## TFB6 (General transcription and DNA repair factor IIH subunit TFB6), Saccharomyces cerevisiae

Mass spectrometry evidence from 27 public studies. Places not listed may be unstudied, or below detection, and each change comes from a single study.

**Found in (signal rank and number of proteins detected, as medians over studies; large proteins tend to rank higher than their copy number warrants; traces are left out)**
  cultured cells | #2500 of 4000 (21 studies, middle half 2200 to 2700)

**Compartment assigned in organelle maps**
  cytosol | yeast cells

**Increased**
  nitrogen limitation (C/N 30) vs carbon limitation [Saccharomyces cerevisiae chemostat cultures at dilution rate 0.2 per hour]: 1.6-fold (n=2)
  nitrogen limitation (C/N 50) vs carbon limitation [Saccharomyces cerevisiae chemostat cultures at dilution rate 0.2 per hour]: 2-fold (n=2)
  2 h glycerol at 37°C vs glucose, wild type [Saccharomyces cerevisiae BY4741 cells]: 1.5-fold (n=4)

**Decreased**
  spe1 deletion vs wild type, both under 6 h nitrogen starvation [Saccharomyces cerevisiae BY4741 yeast cells]: 2.3-fold (n=4)
  rrp6 deletion vs wild type, both naive [Saccharomyces cerevisiae BY4741 rrp6 deletion cells vs Saccharomyces cerevisiae BY4741 wild-type cells]: 5.1-fold (n=4)

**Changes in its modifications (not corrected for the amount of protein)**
  S109 phosphorylation (Q08816): rapamycin for 1 h vs untreated, in npr1 deletion cells [Saccharomyces cerevisiae cells grown in synthetic dextrose complete medium]: 2-fold lower (n=3)
  S109 phosphorylation (Q08816): 8 days of starvation vs exponential growth, both untreated [Saccharomyces cerevisiae cells grown in SD medium]: 2.2-fold higher (n=3)
  S131 phosphorylation (Q08816): PKA inhibitor vs untreated, in exponential growth [Saccharomyces cerevisiae cells grown in SD medium]: 4.2-fold lower (n=3)
  S342 phosphorylation (Q08816): starvation vs exponential growth [Saccharomyces cerevisiae BY4741 cells]: 6.2-fold higher (n=2)
  T111 phosphorylation (Q08816): nitrogen starvation vs exponential growth, wild type [Saccharomyces cerevisiae wild-type cells grown in synthetic dextrose complete medium]: 8-fold lower (n=6)
  T71 phosphorylation (Q08816): nitrogen starvation vs exponential growth, wild type [Saccharomyces cerevisiae wild-type cells grown in synthetic dextrose complete medium]: 1.7-fold higher (n=6)